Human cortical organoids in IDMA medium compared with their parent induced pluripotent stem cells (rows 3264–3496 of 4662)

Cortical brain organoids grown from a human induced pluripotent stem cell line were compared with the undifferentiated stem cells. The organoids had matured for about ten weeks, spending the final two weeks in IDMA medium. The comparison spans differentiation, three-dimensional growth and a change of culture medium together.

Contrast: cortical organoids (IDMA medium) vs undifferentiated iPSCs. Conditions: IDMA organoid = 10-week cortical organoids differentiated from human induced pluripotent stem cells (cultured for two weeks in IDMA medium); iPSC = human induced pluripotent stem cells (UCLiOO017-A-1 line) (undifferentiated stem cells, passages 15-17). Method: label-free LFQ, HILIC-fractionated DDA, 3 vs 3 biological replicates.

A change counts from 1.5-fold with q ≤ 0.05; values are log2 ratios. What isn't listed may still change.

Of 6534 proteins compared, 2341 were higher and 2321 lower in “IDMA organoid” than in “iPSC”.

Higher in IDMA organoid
  UQCRC1 – Cytochrome b-c1 complex subunit 1, mitochondrial  +1.4
  ACAT2 – Acetyl-CoA acetyltransferase, cytosolic  +1.4
  DYNC1LI1 – Cytoplasmic dynein 1 light intermediate chain 1  +1.4
  KIAA0930 – Uncharacterized protein KIAA0930  +1.4
  MYDGF – Myeloid-derived growth factor  +1.4
  CFAP36 – Cilia- and flagella-associated protein 36  +1.4
  RO60 – RNA-binding protein RO60  +1.4
  ENPP4 – Bis(5'-adenosyl)-triphosphatase ENPP4  +1.4
  KDSR – 3-ketodihydrosphingosine reductase  +1.4
  CORO7 – Coronin-7  +1.4
  ACSS2 – Acetyl-coenzyme A synthetase, cytoplasmic  +1.4
  ZNF512 – Zinc finger protein 512  +1.4
  RPS17 – Small ribosomal subunit protein eS17  +1.4
  MARK3 – MAP/microtubule affinity-regulating kinase 3  +1.4
  WDR81 – WD repeat-containing protein 81  +1.4
  ZZEF1 – Zinc finger ZZ-type and EF-hand domain-containing protein 1  +1.4
  ADK – Adenosine kinase  +1.4
  EIPR1 – EARP and GARP complex-interacting protein 1  +1.4
  UBTD2 – Ubiquitin domain-containing protein 2  +1.4
  FBXL18 – F-box/LRR-repeat protein 18  +1.4
  CCDC93 – Coiled-coil domain-containing protein 93  +1.4
  DDX1 – ATP-dependent RNA helicase DDX1  +1.4
  OSBPL8 – Oxysterol-binding protein-related protein 8  +1.4
  RAB21 – Ras-related protein Rab-21  +1.4
  RRAS2 – Ras-related protein R-Ras2  +1.4
  CTNNB1 – Catenin beta-1  +1.4
  VAPA – Vesicle-associated membrane protein-associated protein A  +1.4
  EXOC6B – Exocyst complex component 6B  +1.4
  PPM1L – Protein phosphatase 1L  +1.4
  ATP2A2 – Sarcoplasmic/endoplasmic reticulum calcium ATPase 2  +1.4
  GNL1 – Guanine nucleotide-binding protein-like 1  +1.4
  CIAO3 – Cytosolic iron-sulfur assembly component 3  +1.4
  PIP4K2A – Phosphatidylinositol 5-phosphate 4-kinase type-2 alpha  +1.3
  FXR2 – RNA-binding protein FXR2  +1.3
  EML2 – Echinoderm microtubule-associated protein-like 2  +1.3
  CYB5R3 – NADH-cytochrome b5 reductase 3  +1.3
  CLPP – ATP-dependent Clp protease proteolytic subunit, mitochondrial  +1.3
  DECR1 – 2,4-dienoyl-CoA reductase [(3E)-enoyl-CoA-producing], mitochondrial  +1.3
  TRAPPC6B – Trafficking protein particle complex subunit 6B  +1.3
  TARS3 – Threonine--tRNA ligase 2, cytoplasmic  +1.3
  SEC62 – Translocation protein SEC62  +1.3
  SCP2 – Sterol carrier protein 2  +1.3
  IARS2 – Isoleucine--tRNA ligase, mitochondrial  +1.3
  WDR82 – WD repeat-containing protein 82  +1.3
  FOXK1 – Forkhead box protein K1  +1.3
  ABHD16A – Phosphatidylserine lipase ABHD16A  +1.3
  KLC2 – Kinesin light chain 2  +1.3
  DLST – Dihydrolipoyllysine-residue succinyltransferase component of 2-oxoglutarate dehydrogenase complex, mitochondrial  +1.3
  SGTA – Small glutamine-rich tetratricopeptide repeat-containing protein alpha  +1.3
  DTD1 – D-aminoacyl-tRNA deacylase 1  +1.3
  PTDSS2 – Phosphatidylserine synthase 2  +1.3
  RBBP9 – Serine hydrolase RBBP9  +1.3
  ACSF3 – Malonate--CoA ligase ACSF3, mitochondrial  +1.3
  PLXNB1 – Plexin-B1  +1.3
  CYBC1 – Cytochrome b-245 chaperone 1  +1.3
  NME3 – Nucleoside diphosphate kinase 3  +1.3
  NUDCD3 – NudC domain-containing protein 3  +1.3
  ALS2 – Alsin  +1.3
  ETFA – Electron transfer flavoprotein subunit alpha, mitochondrial  +1.3
  ALG9 – Alpha-1,2-mannosyltransferase ALG9  +1.3
  MTCH2 – Mitochondrial carrier homolog 2  +1.3
  COCH – Cochlin  +1.3

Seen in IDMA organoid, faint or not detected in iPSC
  PIAS2 – E3 SUMO-protein ligase PIAS2  3/3 replicates
  CSTPP1 – Centriolar satellite-associated tubulin polyglutamylase complex regulator 1  3/3 replicates
  RC3H1 – Roquin-1  3/3 replicates
  ARHGEF6 – Rho guanine nucleotide exchange factor 6  3/3 replicates
  RBKS – Ribokinase  3/3 replicates
  ZBTB20 – Zinc finger and BTB domain-containing protein 20  3/3 replicates
  CBLN2 – Cerebellin-2  3/3 replicates
  STK25 – Serine/threonine-protein kinase 25  3/3 replicates
  LFNG – Beta-1,3-N-acetylglucosaminyltransferase lunatic fringe  3/3 replicates
  ITPR1 – Inositol 1,4,5-trisphosphate-gated calcium channel ITPR1  3/3 replicates
  PAX6 – Paired box protein Pax-6  3/3 replicates
  CES2 – Cocaine esterase  3/3 replicates
  SNX13 – Sorting nexin-13  3/3 replicates
  TOR2A – Torsin-2A  3/3 replicates
  SPPL2A – Signal peptide peptidase-like 2A  3/3 replicates
  CSNK1G1 – Casein kinase I isoform gamma-1  3/3 replicates
  C3orf33 – Protein C3orf33  3/3 replicates
  RAB40C – Ras-related protein Rab-40C  3/3 replicates
  GREM2 – Gremlin-2  3/3 replicates
  PCDHAC2 – Protocadherin alpha-C2  3/3 replicates
  RASAL1 – RasGAP-activating-like protein 1  3/3 replicates
  RALGAPA2 – Ral GTPase-activating protein subunit alpha-2  3/3 replicates
  OSBPL7 – Oxysterol-binding protein-related protein 7  3/3 replicates
  CD151 – CD151 antigen  3/3 replicates
  COMMD3-BMI1 – Polycomb complex protein BMI-1  3/3 replicates
  PRDM2 – PR domain zinc finger protein 2  3/3 replicates
  DOK4 – Docking protein 4  3/3 replicates
  GAS6 – Growth arrest-specific protein 6  3/3 replicates
  SGPP1 – Sphingosine-1-phosphate phosphatase 1  3/3 replicates
  CCDC177 – Coiled-coil domain-containing protein 177  3/3 replicates
  USP35 – Ubiquitin carboxyl-terminal hydrolase 35  3/3 replicates
  PLEKHJ1 – Pleckstrin homology domain-containing family J member 1  3/3 replicates
  HACE1 – E3 ubiquitin-protein ligase HACE1  3/3 replicates
  SNRK – SNF-related serine/threonine-protein kinase  3/3 replicates
  ZBTB34 – Zinc finger and BTB domain-containing protein 34  3/3 replicates
  SLC6A11 – Sodium- and chloride-dependent GABA transporter 3  3/3 replicates
  TCEA2 – Transcription elongation factor A protein 2  3/3 replicates
  HMGCLL1 – 3-hydroxy-3-methylglutaryl-CoA lyase, cytoplasmic  3/3 replicates
  TMEM38B – Trimeric intracellular cation channel type B  3/3 replicates
  RGL2 – Ral guanine nucleotide dissociation stimulator-like 2  3/3 replicates
  AMOTL1 – Angiomotin-like protein 1  3/3 replicates
  SLC66A2 – Solute carrier family 66 member 2  3/3 replicates
  COQ10B – Coenzyme Q-binding protein COQ10 homolog B, mitochondrial  3/3 replicates
  MAFG – Transcription factor MafG  3/3 replicates
  DACH2 – Dachshund homolog 2  3/3 replicates
  TPST1 – Protein-tyrosine sulfotransferase 1  3/3 replicates
  SH2B2 – SH2B adapter protein 2  3/3 replicates
  STOX2 – Storkhead-box protein 2  3/3 replicates
  SLC25A32 – Solute carrier family 25 member 32  3/3 replicates
  PRKN – E3 ubiquitin-protein ligase parkin  3/3 replicates
  AFF4 – AF4/FMR2 family member 4  3/3 replicates
  FRMD4B – FERM domain-containing protein 4B  3/3 replicates
  TMEM130 – Transmembrane protein 130  3/3 replicates
  SLC25A53 – Solute carrier family 25 member 53  3/3 replicates
  SLITRK3 – SLIT and NTRK-like protein 3  3/3 replicates
  SOAT1 – Sterol O-acyltransferase 1  3/3 replicates
  DHX32 – Putative pre-mRNA-splicing factor ATP-dependent RNA helicase DHX32  3/3 replicates
  METAP1D – Methionine aminopeptidase 1D, mitochondrial  3/3 replicates
  ITGB1BP1 – Integrin beta-1-binding protein 1  3/3 replicates
  CAMKK1 – Calcium/calmodulin-dependent protein kinase kinase 1  3/3 replicates
  ASIC1 – Acid-sensing ion channel 1  3/3 replicates
  LYSMD2 – LysM and putative peptidoglycan-binding domain-containing protein 2  3/3 replicates

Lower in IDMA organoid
  PSPH – Phosphoserine phosphatase  -1.4
  ACACA – Acetyl-CoA carboxylase 1  -1.4
  ARID1A – AT-rich interactive domain-containing protein 1A  -1.4
  EXOSC6 – Exosome complex component MTR3  -1.4
  RCC1 – Regulator of chromosome condensation  -1.4
  SHMT2 – Serine hydroxymethyltransferase, mitochondrial  -1.4
  FAM118B – Protein FAM118B  -1.4
  RICTOR – Rapamycin-insensitive companion of mTOR  -1.4
  SCD – Stearoyl-CoA desaturase  -1.4
  NUP155 – Nuclear pore complex protein Nup155  -1.4
  PHAX – Phosphorylated adapter RNA export protein  -1.4
  SELENOH – Selenoprotein H  -1.4
  HMGA1 – High mobility group protein HMG-I/HMG-Y  -1.4
  SLIRP – SRA stem-loop-interacting RNA-binding protein, mitochondrial  -1.4
  GATC – Glutamyl-tRNA(Gln) amidotransferase subunit C, mitochondrial  -1.4
  RPS3A – Small ribosomal subunit protein eS1  -1.4
  PPIL4 – Peptidyl-prolyl cis-trans isomerase-like 4  -1.4
  NUP133 – Nuclear pore complex protein Nup133  -1.4
  MPDZ – Multiple PDZ domain protein  -1.4
  H0Y980 – Uncharacterized protein  -1.4
  CUX1 – Protein CASP  -1.4
  ELP2 – Elongator complex protein 2  -1.4
  RPS14 – Small ribosomal subunit protein uS11  -1.4
  SLC30A1 – Proton-coupled zinc antiporter SLC30A1  -1.4
  NUDCD1 – NudC domain-containing protein 1  -1.4
  CWF19L1 – CWF19-like protein 1  -1.4
  CSTF1 – Cleavage stimulation factor subunit 1  -1.4
  CLIC4 – Chloride intracellular channel protein 4  -1.4
  NAT10 – RNA cytidine acetyltransferase  -1.4
  AK2 – Adenylate kinase 2, mitochondrial  -1.4
  RAMAC/RAMACL – RNA guanine-N7 methyltransferase activating subunit  -1.4
  IWS1 – Protein IWS1 homolog  -1.4
  SAE1 – SUMO-activating enzyme subunit 1  -1.4
  HNRNPF – Heterogeneous nuclear ribonucleoprotein F  -1.4
  SF3A3 – Splicing factor 3A subunit 3  -1.4
  MPHOSPH8 – M-phase phosphoprotein 8  -1.4
  SRSF11 – Serine/arginine-rich splicing factor 11  -1.4
  ZNF48 – Zinc finger protein 48  -1.4
  RPA2 – Replication protein A 32 kDa subunit  -1.4
  MTHFD1 – C-1-tetrahydrofolate synthase, cytoplasmic  -1.4
  GTF2F1 – General transcription factor IIF subunit 1  -1.4
  APIP – Methylthioribulose-1-phosphate dehydratase  -1.4
  NUP107 – Nuclear pore complex protein Nup107  -1.4
  TUBG1/TUBG2 – Tubulin gamma-1 chain  -1.4
  RABAC1 – Prenylated Rab acceptor protein 1  -1.4
  ADSS2 – Adenylosuccinate synthetase isozyme 2  -1.4
  ENSA – Alpha-endosulfine  -1.4
  ABCF1 – ATP-binding cassette sub-family F member 1  -1.3
  EIF3A – Eukaryotic translation initiation factor 3 subunit A  -1.3
  XPO4 – Exportin-4  -1.3
  GOLIM4 – Golgi integral membrane protein 4  -1.3
  RPS2 – Small ribosomal subunit protein uS5  -1.3
  ALDH16A1 – Aldehyde dehydrogenase family 16 member A1  -1.3
  KAT7 – Histone acetyltransferase KAT7  -1.3
  MAZ – Myc-associated zinc finger protein  -1.3
  ORC3 – Origin recognition complex subunit 3  -1.3
  DENND4C – DENN domain-containing protein 4C  -1.3
  DERA – Deoxyribose-phosphate aldolase  -1.3
  MED12 – Mediator of RNA polymerase II transcription subunit 12  -1.3
  IKBKG – NF-kappa-B essential modulator  -1.3
  ARMC9 – LisH domain-containing protein ARMC9  -1.3

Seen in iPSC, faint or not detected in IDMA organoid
  KNSTRN – Small kinetochore-associated protein  3/3 replicates
  TFAP4 – Transcription factor AP-4  3/3 replicates
  SATB1 – DNA-binding protein SATB1  3/3 replicates
  SLC7A8 – Large neutral amino acids transporter small subunit 2  3/3 replicates
  HPS6 – BLOC-2 complex member HPS6  3/3 replicates
  CCDC117 – Coiled-coil domain-containing protein 117  3/3 replicates
  SELENOO – Protein adenylyltransferase SelO, mitochondrial  3/3 replicates
  TNRC6A – Trinucleotide repeat-containing gene 6A protein  3/3 replicates
  SLC35E1 – Solute carrier family 35 member E1  3/3 replicates
  TRIT1 – tRNA dimethylallyltransferase  3/3 replicates
  FAM83B – Protein FAM83B  3/3 replicates
  SARG – Specifically androgen-regulated gene protein  3/3 replicates
  ZBED1 – E3 SUMO-protein ligase ZBED1  3/3 replicates
  VASH2 – Tubulinyl-Tyr carboxypeptidase 2  3/3 replicates
  CENPC – Centromere protein C  3/3 replicates
  MTRR – Methionine synthase reductase  3/3 replicates
  CFAP97 – Cilia- and flagella-associated protein 97  3/3 replicates
  ORC1 – Origin recognition complex subunit 1  3/3 replicates
  TJP3 – Tight junction protein ZO-3  3/3 replicates
  PKD2 – Polycystin-2  3/3 replicates
  E2F5 – Transcription factor E2F5  3/3 replicates
  TRIM5 – Tripartite motif-containing protein 5  3/3 replicates
  STK33 – Serine/threonine-protein kinase 33  3/3 replicates
  SENP6 – Sentrin-specific protease 6  3/3 replicates
  DEPDC1B – DEP domain-containing protein 1B  3/3 replicates
  FGFR1 – Fibroblast growth factor receptor 1  3/3 replicates
  DDX59 – Probable ATP-dependent RNA helicase DDX59  3/3 replicates
  MED18 – Mediator of RNA polymerase II transcription subunit 18  3/3 replicates
  USP16 – Ubiquitin carboxyl-terminal hydrolase 16  3/3 replicates
  CTNNBIP1 – Beta-catenin-interacting protein 1  3/3 replicates
  FGD6 – FYVE, RhoGEF and PH domain-containing protein 6  3/3 replicates
  POLR2M – DNA-directed RNA polymerase II subunit GRINL1A  3/3 replicates
  ELP4 – Elongator complex protein 4  3/3 replicates
  AEBP2 – Zinc finger protein AEBP2  3/3 replicates
  STC1 – Stanniocalcin-1  3/3 replicates
  RPL37 – Large ribosomal subunit protein eL37  3/3 replicates
  ZNF208 – Zinc finger protein 208  3/3 replicates
  INO80 – Chromatin-remodeling ATPase INO80  3/3 replicates
  PIAS1 – E3 SUMO-protein ligase PIAS1  3/3 replicates
  CGAS – Cyclic GMP-AMP synthase  3/3 replicates
  CHAC2 – Glutathione-specific gamma-glutamylcyclotransferase 2  3/3 replicates
  C19orf47 – Uncharacterized protein C19orf47  3/3 replicates
  CLK3 – Dual specificity protein kinase CLK3  3/3 replicates
  SLC20A2 – Sodium-dependent phosphate transporter 2  3/3 replicates
  DDB2 – DNA damage-binding protein 2  3/3 replicates
  WDR76 – WD repeat-containing protein 76  3/3 replicates
  BMP2K – BMP-2-inducible protein kinase  3/3 replicates
  ERICH1 – Glutamate-rich protein 1  3/3 replicates